Title: Proteome of liver from adolescent male control sheep (1 to 282 of 3392)

Livers were taken from adolescent male sheep born from control, vehicle-treated pregnancies. They served as the reference group in a study of how excess androgen or estrogen before birth affects later liver and metabolic health. Proteins were digested with trypsin and measured by label-free mass spectrometry.

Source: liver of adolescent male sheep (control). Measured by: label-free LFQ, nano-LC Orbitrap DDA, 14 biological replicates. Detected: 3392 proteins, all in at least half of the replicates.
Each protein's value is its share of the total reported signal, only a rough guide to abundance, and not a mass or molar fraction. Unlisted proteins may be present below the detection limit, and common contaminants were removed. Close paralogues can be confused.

1. Uncharacterized protein (CPS1) from Ovis aries  5.2%
2. Albumin (ALB) from Ovis aries  3.8%
3. Hemoglobin subunit alpha-1/2 (HBAI) from Ovis aries  2.8%
4. Catalase (CAT) from Bos taurus  2.5%
5. Uncharacterized protein (ADH1C) from Ovis aries  1.9%
6. Glutamate dehydrogenase 1, mitochondrial (GLUD1) from Bos taurus  1.6%
7. Aldehyde dehydrogenase 1A1 (ALDH1A1) from Ovis aries  1.4%
8. Actin, cytoplasmic 2 (ACTG1) from Bos taurus  1.4%
9. 3-hydroxyacyl-CoA dehydrogenase type-2 (HSD17B10) from Bos taurus  1.4%
10. Carboxylic ester hydrolase (LOC101116336) from Ovis aries  1.4%
11. Hemoglobin subunit beta (HBB) from Ovis aries  1.3%
12. Regucalcin (RGN) from Ovis aries  1.3%
13. Uncharacterized protein (LOC101109111) from Ovis aries  1.2%
14. Epoxide hydrolase (EPHX1) from Capra hircus  1.1%
15. Aldehyde dehydrogenase 1 family member L1 (ALDH1L1) from Ovis aries  1.1%
16. Fructose-bisphosphate aldolase B (ALDOB) from Ovis aries  0.89%
17. Enoyl-CoA hydratase, mitochondrial (ECHS1) from Bos taurus  0.69%
18. Uncharacterized protein (LOC101107401) from Ovis aries  0.69%
19. Glyceraldehyde-3-phosphate dehydrogenase (GAPDH) from Ovis aries  0.64%
20. Beta-A globin chain (HBBA) from Ovis aries  0.63%
21. ATP synthase F(1) complex catalytic subunit beta, mitochondrial (ATP5F1B) from Bos taurus  0.62%
22. Hemoglobin fetal subunit beta (LOC101106199) from Ovis aries  0.6%
23. Fructose-1,6-bisphosphatase 1 (FBP1) from Ovis aries  0.6%
24. Elongation factor 1-alpha 1 (EEF1A1) from Bos taurus  0.6%
25. Microsomal glutathione-S-transferase (GSTA1-1) from Ovis aries  0.58%
26. Uncharacterized protein (LOC101108949) from Ovis aries  0.58%
27. Heat shock protein 90 beta family member 1 (HSP90B1) from Ovis aries  0.58%
28. Fatty acid binding protein 1 (FABP1) from Capra hircus  0.58%
29. Uncharacterized protein (ACAA2) from Ovis aries  0.54%
30. Protein disulfide-isomerase (P4HB) from Ovis aries  0.53%
31. Glycine amidinotransferase (GATM) from Ovis aries  0.52%
32. Annexin A6 (ANXA6) from Bos taurus  0.52%
33. 11-beta-hydroxysteroid dehydrogenase 1 (HSD11B1) from Ovis aries  0.51%
34. Enoyl-CoA hydratase and 3-hydroxyacyl CoA dehydrogenase (EHHADH) from Ovis aries  0.49%
35. Protein disulfide-isomerase (Pdia3) from Capra hircus  0.48%
36. Prostaglandin reductase 1 (PTGR1) from Ovis aries  0.46%
37. Argininosuccinate synthase 1 (ASS1) from Ovis aries  0.46%
38. Transferrin (TF) from Ovis aries  0.45%
39. Aldehyde dehydrogenase 6 family member A1 (ALDH6A1) from Ovis aries  0.45%
40. Flavin-containing monooxygenase (FMO3) from Ovis aries  0.44%
41. Serine hydroxymethyltransferase, cytosolic (SHMT1) from Ovis aries  0.44%
42. Acyl-CoA synthetase medium chain family member 1 (ACSM1) from Ovis aries  0.44%
43. ATP synthase subunit alpha (ATP5A1) from Ovis aries  0.43%
44. Homogentisate 1,2-dioxygenase (HGD) from Ovis aries  0.42%
45. Phosphatidylethanolamine-binding protein 1 (PEBP1) from Bos taurus  0.42%
46. Acetyl-CoA acetyltransferase 2 (ACAT2) from Ovis aries  0.4%
47. Uncharacterized protein (HSPD1) from Bos taurus  0.4%
48. Selenium binding protein 1 (SELENBP1) from Ovis aries  0.4%
49. Cytochrome b5 (CYB5A) from Bos taurus  0.4%
50. Sorbitol dehydrogenase (SORD) from Bos taurus  0.4%
51. Calreticulin (CALR) from Ovis aries  0.39%
52. Endoplasmic reticulum chaperone BiP (HSPA5) from Bos taurus  0.37%
53. Cytochrome P450 2D6 (CYP2D6) from Ovis aries  0.36%
54. Epoxide hydrolase 2 (EPHX2) from Ovis aries  0.35%
55. Hydroxysteroid 17-beta dehydrogenase 4 (HSD17B4) from Ovis aries  0.34%
56. Ornithine transcarbamylase, mitochondrial (OTC) from Ovis aries  0.34%
57. Placental and ovary 20alpha hydroxysteroid dehydrogenase protein (LOC107131313) from Bos taurus  0.33%
58. Aldehyde dehydrogenase, mitochondrial (ALDH2) from Bos taurus  0.33%
59. Actin, alpha cardiac muscle 1 (ACTC1) from Bos taurus  0.33%
60. Tubulin beta-4B chain (TUBB4B) from Bos taurus  0.31%
61. Glycogen phosphorylase, liver form (PYGL) from Ovis aries  0.31%
62. Malate dehydrogenase, mitochondrial (MDH2) from Bos taurus  0.31%
63. Methylenetetrahydrofolate dehydrogenase, cyclohydrolase and formyltetrahydrofolate synthetase 1 (MTHFD1) from Ovis aries  0.3%
64. Aldehyde oxidase 1 (AOX1) from Ovis aries  0.3%
65. 4-hydroxyphenylpyruvate dioxygenase (HPD) from Ovis aries  0.3%
66. Hydroxysteroid 17-beta dehydrogenase 6 (HSD17B6) from Ovis aries  0.28%
67. Flavin-containing monooxygenase (FMO1) from Ovis aries  0.28%
68. Sterol carrier protein 2 (SCP2) from Ovis aries  0.27%
69. Delta-aminolevulinic acid dehydratase (ALAD) from Bos taurus  0.27%
70. Aspartate aminotransferase, mitochondrial (GOT2) from Equus caballus  0.26%
71. Histone H4 (LOC101107948) from Bos taurus  0.26%
72. Tubulin alpha-1B chain (TUBA1B) from Bos taurus  0.26%
73. UDP-glucuronosyltransferase (UGT1A6) from Ovis aries  0.26%
74. UDP-glucose 6-dehydrogenase (UGDH) from Bos taurus  0.26%
75. Alcohol dehydrogenase 6 (Class V) (ADH6) from Bos taurus  0.25%
76. Uncharacterized protein (ENO1) from Ovis aries  0.25%
77. Glutathione S-transferase A1 (GSTA1) from Bos taurus  0.25%
78. Keratin 8 (KRT8) from Sus scrofa  0.25%
79. Carbonic anhydrase 3 (CA3) from Bos taurus  0.24%
80. Aldo-keto reductase family 1 member A1 (AKR1A1) from Ovis aries  0.23%
81. Thiosulfate sulfurtransferase (TST) from Bos taurus  0.23%
82. Phosphoenolpyruvate carboxykinase 2, mitochondrial (PCK2) from Ovis aries  0.22%
83. Uncharacterized protein (LOC101119050) from Ovis aries  0.22%
84. Uncharacterized protein (LOC101106610) from Ovis aries  0.22%
85. Keratin 18 (KRT18) from Bos taurus  0.22%
86. Triosephosphate isomerase (TPI1) from Bos taurus  0.22%
87. Phosphoglycerate kinase 1 (PGK1) from Bos taurus  0.21%
88. Superoxide dismutase [Cu-Zn] (SOD1) from Ovis aries  0.21%
89. Acyl-CoA dehydrogenase, short/branched chain (ACADSB) from Ovis aries  0.21%
90. Peptidyl-prolyl cis-trans isomerase A (PPIA) from Bos taurus  0.2%
91. Histone H2B type 1-K (H2BC12) from Bos taurus  0.2%
92. Heat shock protein beta-1 (HSPB1) from Bos taurus  0.2%
93. Short-chain-specific acyl-CoA dehydrogenase, mitochondrial (ACADS) from Bos taurus  0.2%
94. Acetyl-CoA acyltransferase 1 (ACAA1) from Ovis aries  0.2%
95. Arginase (ARG1) from Ovis aries  0.2%
96. Heat shock cognate 71 kDa protein (HSPA8) from Bos taurus  0.2%
97. Microsomal triglyceride transfer protein (MTTP) from Ovis aries  0.19%
98. Glutathione S-transferase zeta 1 (GSTZ1) from Ovis aries  0.19%
99. PDIA6 protein (PDIA6) from Sus scrofa  0.19%
100. Protein disulfide-isomerase (PDIA4) from Ovis aries  0.19%
101. Transglutaminase 2 (TGM2) from Ovis aries  0.19%
102. Histone H2A.J (H2AJ) from Bos taurus  0.19%
103. Paraoxonase 3 (PON3) from Ovis aries  0.18%
104. Sulfotransferase (LOC101114075) from Ovis aries  0.18%
105. 20beta-hydroxysteroid dehydrogenase type 2 (hsd20b2) from Ovis aries  0.18%
106. Medium-chain specific acyl-CoA dehydrogenase, mitochondrial (ACADM) from Bos taurus  0.18%
107. Heat shock protein HSP 90-alpha (HSP90AA1) from Bos taurus  0.18%
108. Dehydrogenase/reductase 7 (DHRS7) from Ovis aries  0.18%
109. Alpha-actinin-4 (ACTN4) from Bos taurus  0.18%
110. Uncharacterized protein (W5PH95) from Ovis aries  0.17%
111. Uncharacterized protein (GSTT3) from Bos taurus  0.17%
112. Peroxiredoxin-5 (PRDX5) from Ovis aries  0.17%
113. Uncharacterized protein (LOC101114663) from Ovis aries  0.17%
114. Fumarylacetoacetate hydrolase (FAH) from Ovis aries  0.17%
115. Hydroxyacyl-coenzyme A dehydrogenase/3-ketoacyl-coenzyme A thiolase/enoyl-coenzyme A hydratase (Trifunctional protein) alpha subunit (HADHA) from Ovis aries  0.17%
116. Retinal dehydrogenase 1 (ALDH1A1) from Equus caballus  0.17%
117. Uncharacterized protein (MYH9) from Bos taurus  0.16%
118. Uncharacterized protein (W5PVN0) from Ovis aries  0.16%
119. Putative protein-lysine deacylase ABHD14B (ABHD14B) from Bos taurus  0.16%
120. Amine oxidase (MAOB) from Ovis aries  0.16%
121. Glycerol-3-phosphate dehydrogenase [NAD(+)], cytoplasmic (GPD1) from Bos taurus  0.16%
122. Alpha-2-macroglobulin (A2M) from Ovis aries  0.16%
123. Uncharacterized protein (G3N0V0) from Bos taurus  0.16%
124. Uncharacterized protein (LOC101107119) from Ovis aries  0.16%
125. Non-selective voltage-gated ion channel VDAC1 (VDAC1) from Ovis aries  0.16%
126. Glutamate dehydrogenase (GLUD1) from Ovis aries  0.16%
127. Isocitrate dehydrogenase (IDH1) from Ovis aries  0.15%
128. Pyruvate carboxylase, mitochondrial (PC) from Bos taurus  0.15%
129. Alcohol dehydrogenase 4 (class II), pi polypeptide (ADH4) from Bos taurus  0.15%
130. UDP-glucuronosyltransferase (LOC101117764) from Ovis aries  0.15%
131. Flavin reductase (NADPH) (BLVRB) from Bos taurus  0.15%
132. 2,4-dienoyl-CoA reductase 1 (DECR1) from Ovis aries  0.15%
133. Retinol dehydrogenase 16 (all-trans) (RDH16) from Ovis aries  0.15%
134. Succinate dehydrogenase [ubiquinone] flavoprotein subunit, mitochondrial (SDHA) from Ovis aries  0.14%
135. Alpha-aminoadipic semialdehyde dehydrogenase (ALDH7A1) from Bos taurus  0.14%
136. Acyl-CoA-binding protein (DBI) from Bos taurus  0.14%
137. Adenosylhomocysteinase (LOC101112245) from Ovis aries  0.14%
138. Hydroxysteroid 17-beta dehydrogenase 13 (HSD17B13) from Ovis aries  0.14%
139. Phosphoglucomutase-1 (PGM1) from Bos taurus  0.14%
140. Isovaleryl-CoA dehydrogenase (IVD) from Ovis aries  0.14%
141. Uncharacterized protein (CMBL) from Ovis aries  0.14%
142. Acyl-CoA synthetase short chain family member 3 (ACSS3) from Ovis aries  0.14%
143. Ferritin light chain (FTL) from Bos taurus  0.13%
144. Peroxiredoxin 3 (PRDX3) from Ovis aries  0.13%
145. Lactoylglutathione lyase (GLO1) from Bos taurus  0.13%
146. Hydroxysteroid dehydrogenase like 2 (HSDL2) from Ovis aries  0.13%
147. Clathrin heavy chain 1 (CLTC) from Bos taurus  0.13%
148. Transitional endoplasmic reticulum ATPase (VCP) from Bos taurus  0.13%
149. Alcohol dehydrogenase class-3 (ADH5) from Bos taurus  0.13%
150. 4-trimethylaminobutyraldehyde dehydrogenase (ALDH9A1) from Bos taurus  0.13%
151. L-lactate dehydrogenase (LDHB) from Ovis aries  0.13%
152. 6-phosphogluconate dehydrogenase, decarboxylating (PGD) from Ovis aries  0.13%
153. IQ motif containing GTPase activating protein 2 (IQGAP2) from Ovis aries  0.12%
154. Nipsnap homolog 1 (NIPSNAP1) from Bos taurus  0.12%
155. Peroxiredoxin-6 (PRDX6) from Bos taurus  0.12%
156. 10-formyltetrahydrofolate dehydrogenase (ALDH1L1) from Bos taurus  0.12%
157. Cytochrome P450 2C19 (CYP2C19) from Ovis aries  0.12%
158. Uncharacterized protein (GSTM2) from Bos taurus  0.12%
159. Glucose-6-phosphate isomerase (GPI) from Ovis aries  0.12%
160. Aconitate hydratase, mitochondrial (ACO2) from Bos taurus  0.12%
161. Calmodulin (CALM2) from Ovis aries  0.12%
162. 3-hydroxyisobutyrate dehydrogenase, mitochondrial (HIBADH) from Bos taurus  0.12%
163. Cytochrome P450 family 2 subfamily E member 1 (CYP2E1) from Ovis aries  0.12%
164. Mitochondrial amidoxime reducing component 2 (MARC2) from Ovis aries  0.12%
165. Beta-ureidopropionase 1 (UPB1) from Bos taurus  0.12%
166. Peptidyl-prolyl cis-trans isomerase B (PPIB) from Bos taurus  0.12%
167. 2-aminomuconic semialdehyde dehydrogenase (ALDH8A1) from Bos taurus  0.12%
168. Propionyl-CoA carboxylase beta chain, mitochondrial (PCCB) from Bos taurus  0.11%
169. Sulfurtransferase (MPST) from Bos taurus  0.11%
170. Malate dehydrogenase, cytoplasmic (MDH1) from Bos taurus  0.11%
171. Betaine--homocysteine S-methyltransferase 1 (BHMT) from Bos taurus  0.11%
172. Acetyl-CoA acetyltransferase 1 (ACAT1) from Ovis aries  0.11%
173. S-formylglutathione hydrolase (ESD) from Bos taurus  0.11%
174. Spectrin beta chain (SPTBN1) from Ovis aries  0.11%
175. Rab GDP dissociation inhibitor beta (GDI2) from Bos taurus  0.11%
176. Protein NDRG2 (NDRG2) from Bos taurus  0.11%
177. Persulfide dioxygenase ETHE1, mitochondrial (ETHE1) from Bos taurus  0.11%
178. Elongation factor 2 (EEF2) from Bos taurus  0.11%
179. Acyl-coenzyme A oxidase (ACOX1) from Capra hircus  0.11%
180. Succinate--CoA ligase (SUCLG2) from Ovis aries  0.11%
181. Methyltransferase like 7B (METTL7B) from Ovis aries  0.11%
182. Aldo-keto reductase family 1 member D1 (AKR1D1) from Ovis aries  0.11%
183. Acyl-CoA dehydrogenase family member 10 (ACAD10) from Ovis aries  0.11%
184. Propionyl-CoA carboxylase alpha subunit (PCCA) from Ovis aries  0.11%
185. Carboxylic ester hydrolase (CES2) from Ovis aries  0.11%
186. Apolipoprotein A-I (APOA1) from Bos taurus  0.11%
187. Acyl-CoA synthetase medium chain family member 3 (ACSM3) from Ovis aries  0.11%
188. Aconitase 1 (ACO1) from Ovis aries  0.1%
189. Transketolase (TKT) from Ovis aries  0.1%
190. Collagen type VI alpha 3 chain (COL6A3) from Ovis aries  0.1%
191. Macrophage migration inhibitory factor (MIF) from Ovis aries  0.1%
192. Uncharacterized protein (LOC101116273) from Ovis aries  0.1%
193. Uncharacterized protein (W5PBJ1) from Ovis aries  0.1%
194. Dihydrodiol dehydrogenase 3 (P52898) from Bos taurus  0.099%
195. S-adenosylmethionine synthase (MAT1A) from Ovis aries  0.099%
196. Vimentin (VIM) from Ovis aries  0.098%
197. Aldehyde dehydrogenase (ALDH3A2) from Ovis aries  0.098%
198. Carboxylic ester hydrolase (CES1) from Bos taurus  0.098%
199. Hydroxysteroid 17-beta dehydrogenase 11 (HSD17B11) from Ovis aries  0.098%
200. Acyl-CoA synthetase long chain family member 1 (ACSL1) from Bos taurus  0.097%
201. 3-hydroxy-3-methylglutaryl coenzyme A synthase (HMGCS2) from Capra hircus  0.097%
202. Enoyl-CoA delta isomerase 2 (ECI2) from Ovis aries  0.097%
203. D-dopachrome decarboxylase (DDT) from Bos taurus  0.097%
204. Alpha-methylacyl-CoA racemase (AMACR) from Ovis aries  0.097%
205. Heat shock 70 kDa protein 1B (HSPA1B/HSPA1A) from Bos taurus  0.097%
206. Uncharacterized protein (LOC101104943) from Ovis aries  0.096%
207. Uncharacterized protein (CYP2A6) from Ovis aries  0.096%
208. Profilin-1 (PFN1) from Bos taurus  0.096%
209. Solute carrier family 25 member 13 (SLC25A13) from Bos taurus  0.095%
210. Electron transfer flavoprotein subunit beta (ETFB) from Bos taurus  0.094%
211. Flavin-containing monooxygenase (FMO5) from Ovis aries  0.094%
212. Electron transfer flavoprotein subunit alpha, mitochondrial (ETFA) from Bos taurus  0.093%
213. Placental and ovary 20alpha hydroxysteroid dehydrogenase protein (LOC100337056) from Bos taurus  0.092%
214. Spectrin alpha, non-erythrocytic 1 (SPTAN1) from Bos taurus  0.092%
215. Uncharacterized protein (HADHB) from Ovis aries  0.091%
216. Stress-70 protein, mitochondrial (HSPA9) from Bos taurus  0.091%
217. UDP-glucuronosyltransferase (UGT2B7) from Ovis aries  0.091%
218. Sulfotransferase (SULT1C4) from Ovis aries  0.09%
219. Ester hydrolase C11orf54 homolog (C11orf54) from Bos taurus  0.09%
220. Complement C3 (C3) from Bos taurus  0.09%
221. Agmatinase (AGMAT) from Bos taurus  0.09%
222. Adenylate kinase 2, mitochondrial (AK2) from Ovis aries  0.09%
223. NAD(P) transhydrogenase, mitochondrial (NNT) from Ovis aries  0.088%
224. Paraoxonase 1 (PON1) from Bos taurus  0.087%
225. UDP-glucuronosyltransferase (LOC540615) from Bos taurus  0.087%
226. D-3-phosphoglycerate dehydrogenase (PHGDH) from Ovis aries  0.087%
227. UDP-glucuronosyltransferase (LOC101122788) from Ovis aries  0.087%
228. Fibrinogen beta chain (FGB) from Ovis aries  0.086%
229. Uncharacterized protein (LOC105611550) from Ovis aries  0.086%
230. Solute carrier family 27 member 2 (SLC27A2) from Ovis aries  0.086%
231. Acyl-coenzyme A oxidase (ACOX2) from Ovis aries  0.084%
232. Uncharacterized protein (W5P5T4) from Ovis aries  0.084%
233. Glutathione S-transferase Mu 1 (GSTM4) from Bos taurus  0.083%
234. Amylo-alpha-1, 6-glucosidase, 4-alpha-glucanotransferase (AGL) from Ovis aries  0.082%
235. 14-3-3 protein epsilon (YWHAE) from Ovis aries  0.082%
236. Alcohol dehydrogenase 6 (class V) (ADH6) from Ovis aries  0.08%
237. Phosphoglycerate mutase 1 (PGAM1) from Bos taurus  0.08%
238. Crystallin zeta (CRYZ) from Ovis aries  0.08%
239. Methylmalonyl-CoA mutase (MUT) from Bos taurus  0.08%
240. Fumarate hydratase, mitochondrial (FH) from Sus scrofa  0.079%
241. Isocitrate dehydrogenase [NADP], mitochondrial (IDH2) from Bos taurus  0.079%
242. UDP-glucuronosyltransferase (UGT1A3) from Ovis aries  0.079%
243. Glutaryl-CoA dehydrogenase (GCDH) from Ovis aries  0.078%
244. Endoplasmic reticulum resident protein 29 (ERP29) from Bos taurus  0.077%
245. Uncharacterized protein (ASL) from Ovis aries  0.077%
246. GC, vitamin D binding protein (GC) from Ovis aries  0.077%
247. Ubiquinol-cytochrome c reductase core protein II (UQCRC2) from Ovis aries  0.077%
248. Parkinson disease protein 7 homolog (PARK7) from Bos taurus  0.074%
249. Glucosidase II alpha subunit (GANAB) from Ovis aries  0.074%
250. Sulfotransferase (SULT2A1) from Ovis aries  0.074%
251. Dihydropyrimidinase (DPYS) from Ovis aries  0.073%
252. Thioredoxin (TXN) from Ovis aries  0.073%
253. Glutathione S-transferase kappa (GSTK1) from Ovis aries  0.072%
254. Leucine aminopeptidase 3 (LAP3) from Ovis aries  0.072%
255. Uncharacterized protein (LOC101120131) from Ovis aries  0.072%
256. Alanine--glyoxylate aminotransferase 2 (AGXT2) from Ovis aries  0.072%
257. Phosphoenolpyruvate carboxykinase, cytosolic [GTP] (PCK1) from Bos taurus  0.071%
258. Acyl-CoA dehydrogenase, long chain (ACADL) from Ovis aries  0.071%
259. ADP/ATP translocase 1 (SLC25A4) from Bos taurus  0.07%
260. 10 kDa heat shock protein, mitochondrial (HSPE1) from Bos taurus  0.07%
261. Plastin-3 (PLS3) from Bos taurus  0.069%
262. Quinoid dihydropteridine reductase (QDPR) from Ovis aries  0.069%
263. Hydroxyacyl-CoA dehydrogenase (HADH) from Ovis aries  0.068%
264. Uncharacterized protein (LOC101110202) from Ovis aries  0.068%
265. Aldose 1-epimerase (GALM) from Ovis aries  0.068%
266. Acyl-CoA synthetase long chain family member 5 (ACSL5) from Ovis aries  0.068%
267. Pyridoxamine 5-phosphate oxidase (PNPO) from Ovis aries  0.068%
268. Phenylalanine hydroxylase (PAH) from Ovis aries  0.067%
269. Phytanoyl-CoA 2-hydroxylase (PHYH) from Ovis aries  0.067%
270. Cysteine sulfinic acid decarboxylase (CSAD) from Bos taurus  0.067%
271. Aldehyde dehydrogenase 1 family member L1 (I1U3B9) from Ovis aries  0.066%
272. Superoxide dismutase [Mn], mitochondrial (SOD2) from Bos taurus  0.066%
273. Enoyl-CoA hydratase 1 (ECH1) from Ovis aries  0.065%
274. Chromosome 21 open reading frame 33 (C21orf33) from Ovis aries  0.065%
275. Alpha-2-HS-glycoprotein (AHSG) from Ovis aries  0.064%
276. Uncharacterized protein (ACY1) from Bos taurus  0.064%
277. NADH-cytochrome b5 reductase 3 (CYB5R3) from Bos taurus  0.063%
278. Acetyl-Coenzyme A acetyltransferase 2 (ACAT2) from Bos taurus  0.063%
279. Cofilin-1 (CFL1) from Ovis aries  0.062%
280. Myosin heavy chain 11 (MYH11) from Ovis aries  0.062%
281. Fibrinogen gamma chain (FGG) from Ovis aries  0.062%
282. Acyl-CoA dehydrogenase family member 11 (ACAD11) from Ovis aries  0.062%

Carbamoyl-phosphate synthase 1, the first urea cycle enzyme, tops the list, and argininosuccinate synthase, catalase, alcohol and aldehyde dehydrogenases and glutathione transferases are also prominent, as expected for mature hepatocytes. Albumin, which hepatocytes make and secrete, ranks second, and hemoglobin chains rank high because liver tissue holds blood.